== Homo sapiens PROC – Vitamin K-dependent protein C ==

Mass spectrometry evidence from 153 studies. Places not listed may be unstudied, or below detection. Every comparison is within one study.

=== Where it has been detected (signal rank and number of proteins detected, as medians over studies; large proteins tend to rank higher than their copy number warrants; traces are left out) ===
carotid atherosclerotic plaque  no. 280 of 4400 (1 study)
dentin  no. 47 of 120 (1 study)
tooth dentine  no. 69 of 120 (1 study)
vertebral bone  no. 130 of 360 (1 study)
skull  no. 450 of 4200 (2 studies, 290 to 620)
follicular fluid  no. 260 of 980 (1 study)
surgical drain fluid  no. 360 of 1700 (1 study)
skull bone marrow  no. 640 of 4300 (1 study)
blood serum  no. 210 of 400 (19 studies, middle half 180 to 220)
blood plasma  no. 210 of 380 (43 studies, middle half 190 to 230)
blood plasma (Homo sapiens with Severe acute respiratory syndrome coronavirus 2)  no. 200 of 290 (1 study)
aqueous humor  no. 530 of 1500 (2 studies, 380 to 670)
cerebrospinal fluid  no. 460 of 1000 (16 studies, middle half 400 to 520)
infected red blood cells (Plasmodium falciparum with Homo sapiens)  no. 630 of 1900 (1 study)
synovial fluid  no. 330 of 490 (1 study)
drain fluid  no. 590 of 1500 (1 study)
mural thrombus  no. 710 of 1700 (1 study)
meninges  no. 1000 of 3100 (1 study)
colon organoids  no. 1800 of 6800 (1 study)
sonicate fluid  no. 1200 of 2700 (1 study)
amniotic fluid  no. 960 of 1800 (1 study)
aortic valve  no. 1600 of 3800 (1 study)
kidney  no. 1600 of 2900 (1 study)
mitral valve  no. 1900 of 3000 (1 study)
hepatocyte spheroids  no. 2100 of 3700 (1 study)
breast  no. 3000 of 7300 (1 study)
liver spheroids  no. 3000 of 5900 (1 study)
colon goblet cells  no. 3200 of 6800 (1 study)
hepatocytes  no. 3100 of 5100 (1 study)
thoracic aorta  no. 3600 of 6800 (1 study)
liver  no. 3200 of 5300 (7 studies, 2100 to 3900)
synovial membrane  no. 3800 of 7000 (1 study)
HepG2 cells  no. 4200 of 8200 (5 studies, 2500 to 5000)
vertebra bone marrow  no. 3600 of 5400 (1 study)
transplanted colon organoids  no. 4200 of 6700 (1 study)
Huh7 cells (Homo sapiens with Severe acute respiratory syndrome coronavirus 2)  no. 4800 of 7600 (1 study)
293T cells  no. 5000 of 7600 (1 study)
293T cells (Homo sapiens with Severe acute respiratory syndrome coronavirus 2)  no. 5200 of 7600 (1 study)
Huh7 cells  no. 6100 of 9200 (2 studies, 4800 to 7400)
ovarian tumor  no. 6200 of 8900 (1 study)

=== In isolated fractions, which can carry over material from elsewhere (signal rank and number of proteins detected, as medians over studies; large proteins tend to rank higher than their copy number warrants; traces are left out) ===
HepG2 cells, culture medium  no. 120 of 1100 (1 study)
blood serum, depleted of abundant proteins  no. 130 of 870 (5 studies, 110 to 140)
blood plasma, depleted of abundant proteins  no. 150 of 710 (20 studies, middle half 120 to 180)

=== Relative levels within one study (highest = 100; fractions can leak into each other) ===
skull 100, pelvis 9, vertebra 6

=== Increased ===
gefitinib (48 h) vs untreated, both with control siRNA — human A431 epidermoid carcinoma cells — 1.8x (n=3)
MIS-C fully recovered vs MIS-C acute stage — blood plasma of children — 1.5x (n=8)
12 months of age vs 3 months of age — serum from infants in a mother-infant cohort — 1.6x (n=22)
subarachnoid hemorrhage vs control — cerebrospinal fluid from human patients — 1.8x (n=4)
day 13 of differentiation vs day 0 iPSCs — human Ff-I01 iPSCs differentiated into hepatocyte-like cells in 2D culture — 4.6x (n=3)
day 17 of differentiation vs day 0 iPSCs — human Ff-I01 iPSCs differentiated into hepatocyte-like cells in 2D culture — 16x (n=2)
day 21 of differentiation vs day 0 iPSCs — human Ff-I01 iPSCs differentiated into hepatocyte-like cells in 2D culture — 19x (n=3)
hepatocellular carcinoma tumor vs adjacent non-tumor tissue — liver tissue from patients with hepatocellular carcinoma — 1.5x (n=124)
hepatocellular carcinoma vs intrahepatic cholangiocarcinoma on normal liver — fresh-frozen tumour tissue from patients with liver or bile duct cancers — 25x (n=6)
2 days after wounding vs 1 day after wounding — full-thickness skin biopsies from leg wounds of healthy older adults — 1.5x (n=14)
7 days after wounding vs 1 day after wounding — full-thickness skin biopsies from leg wounds of healthy older adults — 2.1x (n=14)
CKD stage 5 vs healthy controls — urine of adult people — 6.6x (n=6)
reconditioning with whole blood vs decellularized — tissue-engineered human veins — 3.3x (n=15)
osteoblastic vs osteolytic prostate cancer bone metastasis — decalcified lumbar vertebral cancellous bone from human cadavers — 1.8x (n=14)

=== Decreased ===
adrenocortical tumour vs normal adrenal tissue — adrenal gland tissue from children — 1.8x (n=32)
preterm vs term birth, on day 1 of life — circulating extracellular vesicles from blood plasma of preterm neonates vs circulating extracellular vesicles from blood plasma of term neonates — 2.3x (n=5)
after vs before LVAD implantation in heart failure patients — blood plasma of human adults with end-stage heart failure — 6x (n=10)
ARDS vs healthy controls — serum from human adults — 2.1x (n=5)
triple-negative breast tumor vs matched adjacent non-tumor tissue — surgically resected breast tissue from patients with triple-negative breast cancer — 3.1x (n=9)
serum-free substitute vs fetal bovine serum at seeding, 1 week culture — 3D spheroids of primary human hepatocytes — 1.8x (n=4)
serum-free substitute vs fetal bovine serum at seeding, 2 weeks culture — 3D spheroids of primary human hepatocytes — 2.2x (n=4)
serum-free substitute vs fetal bovine serum at seeding, 3 weeks culture — 3D spheroids of primary human hepatocytes — 2.9x (n=4)
diclofenac (6 h) vs untreated — primary human hepatocytes in culture — 1.5x (n=3)

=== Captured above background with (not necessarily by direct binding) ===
Protein C immunoprecipitation vs control immunoprecipitation — immunoprecipitates from blood plasma of 10-year-old children — 270x (n=2)

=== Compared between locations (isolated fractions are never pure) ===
extracellular vesicles vs input CSF — Homo sapiens cerebrospinal fluid — 2.1x lower (n=2, technical repeats)
hepatic stellate cells vs hepatocytes — Homo sapiens — quantified only in Hepatocytes (n=3)
liver sinusoidal endothelial cells vs hepatocytes — Homo sapiens — quantified only in Hepatocytes (n=3)
skull vs pelvis — Homo sapiens — 8.8x higher (n=15)
skull vs vertebra — Homo sapiens — 14x higher (n=15)
synovial fluid vs blood plasma — Homo sapiens — 3.4x lower (n=9)